Danio rerio Protein-serine/threonine kinase (pdk4) [B3DIT9]

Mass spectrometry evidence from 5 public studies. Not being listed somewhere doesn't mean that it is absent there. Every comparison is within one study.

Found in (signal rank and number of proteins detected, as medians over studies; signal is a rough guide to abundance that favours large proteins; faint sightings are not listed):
ventricle	rank 330 of 5000 (1 study)
atrium	rank 370 of 5300 (1 study)
heart	rank 260 of 1200 (1 study)
liver	rank 2700 of 5200 (1 study)
PAC2 cells	rank 3800 of 6400 (1 study)
larval trunk	rank 3800 of 5700 (1 study)

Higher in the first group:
day 14 (stationary phase) vs day 8 (exponential phase) [zebrafish PAC2 embryonic cell line cultured cells]: 1.5-fold (n=4)
day 28 (late stationary phase) vs day 4 (early exponential phase) [zebrafish PAC2 embryonic cell line cultured cells]: 3.5-fold (n=3)
day 18 (early stationary phase) vs day 7 (mid-exponential phase) [zebrafish PAC2 embryonic cell line cultured cells]: 2.6-fold (n=3)